**T-complex protein 1 subunit eta (CCT7), Macaca mulatta**

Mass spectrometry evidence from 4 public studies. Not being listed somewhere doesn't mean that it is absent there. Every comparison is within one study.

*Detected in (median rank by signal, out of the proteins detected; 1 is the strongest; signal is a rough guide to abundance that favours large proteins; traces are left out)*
• seminal plasma — rank 170 of 1600 (1 study)
• cecum — rank 440 of 6500 (1 study)
• stomach — rank 440 of 6600 (1 study)
• fallopian tube — rank 480 of 6400 (1 study)
• duodenum — rank 470 of 5900 (1 study)
• spleen — rank 500 of 6400 (1 study)
• hippocampus — rank 480 of 5800 (1 study)
• thymus — rank 530 of 6800 (1 study)
• adrenal gland — rank 540 of 7100 (1 study)
• hypothalamus — rank 580 of 6100 (1 study)
• ileocecum — rank 560 of 5300 (1 study)
• pituitary gland — rank 660 of 7200 (1 study)
• frontal pole — rank 610 of 6000 (1 study)
• lung — rank 630 of 6200 (1 study)
• aortic arch — rank 610 of 4800 (1 study)
• superior temporal gyrus — rank 710 of 6000 (1 study)
• kidney — rank 700 of 5900 (1 study)
• ovary — rank 620 of 4400 (1 study)
• supramarginal gyrus — rank 740 of 6200 (1 study)
• thyroid gland — rank 720 of 5000 (1 study)
• uterus — rank 740 of 4800 (1 study)
• carotid artery — rank 720 of 4500 (1 study)
• femoral artery — rank 640 of 3500 (1 study)
• dorsolateral prefrontal cortex — rank 420 of 1100 (1 study)
• pancreas — rank 920 of 5300 (1 study)
• skin of back — rank 940 of 5300 (1 study)
• heart — rank 800 of 3300 (1 study)
• femoral vein — rank 800 of 3300 (1 study)
• liver — rank 1000 of 4900 (1 study)
• facial skin — rank 860 of 3400 (1 study)
• primary visual cortex — rank 680 of 1200 (1 study)
• skeletal muscle — rank 880 of 2000 (1 study)
• entorhinal cortex — rank 720 of 1300 (1 study)

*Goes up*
• lens nucleus of female rhesus macaques; water-insoluble vs water-soluble fraction, young: 9.1× (n=4)
• lens nucleus of female rhesus macaques; water-insoluble vs water-soluble fraction, old: 6.9× (n=4)